## PE P-14:0_18:0

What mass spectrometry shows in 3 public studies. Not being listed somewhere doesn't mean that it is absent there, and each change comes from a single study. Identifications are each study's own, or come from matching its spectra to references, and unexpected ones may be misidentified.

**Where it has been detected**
  MCF-7 cells (Homo sapiens); 1 study
  T-47D cells (Homo sapiens); 1 study
  A549 cells (Homo sapiens); 1 study
  bone marrow-derived macrophages (Mus musculus); 1 study

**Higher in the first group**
  bone marrow-derived macrophages differentiated in culture from C57BL/6J mice | TLR2 ligand (24 h) vs untreated | 1.5× (n=4)
  bone marrow-derived macrophages differentiated in culture from C57BL/6J mice | TLR7 ligand (24 h) vs untreated | 2.2× (n=4)
  bone marrow-derived macrophages differentiated in culture from C57BL/6J mice | TLR9 ligand (24 h) vs untreated | 2.1× (n=4)
  bone marrow-derived macrophages differentiated in culture from C57BL/6J mice | TLR2 ligand (48 h) vs untreated | quantified only in TLR2 48 h (n=4); this study has 2 more such comparisons